**Central carbon metabolites in human HTR-8/SVneo trophoblast cells after 6 hours of DCVC**

HTR-8/SVneo cells model human first-trimester extravillous trophoblasts. They were exposed for 6 hours to 20 µM S-(1,2-dichlorovinyl)-L-cysteine (DCVC), a cysteine conjugate metabolite of trichloroethylene that is bioactivated to reactive species and impairs mitochondrial function, and compared with cells kept in medium alone. Glycolytic, pentose phosphate, TCA cycle and nucleotide metabolites were quantified.

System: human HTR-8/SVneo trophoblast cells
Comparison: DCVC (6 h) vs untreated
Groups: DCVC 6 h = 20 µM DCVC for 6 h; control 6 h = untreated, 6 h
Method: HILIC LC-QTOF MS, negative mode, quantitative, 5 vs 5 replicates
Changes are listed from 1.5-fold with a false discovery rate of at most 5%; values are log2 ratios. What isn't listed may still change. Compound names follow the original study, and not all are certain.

Of 26 compounds tested, 5 were higher and none lower in “DCVC 6 h” than in “control 6 h”.

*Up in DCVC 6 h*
GMP	+1.7, 5/5 agree
AMP	+1.6, 5/5 agree
Glyceraldehyde 3-phosphate	+1.5, 5/5 agree
NADH	+1.1, 5/5 agree
Ribose 5-phosphate or Xylulose 5-phosphate	+0.9, 5/5 agree

AMP and GMP rise about threefold, consistent with nucleotide dephosphorylation under energy stress. Glyceraldehyde 3-phosphate, NADH and pentose phosphates also accumulate, suggesting a backup in glycolysis and a shift toward the pentose phosphate pathway.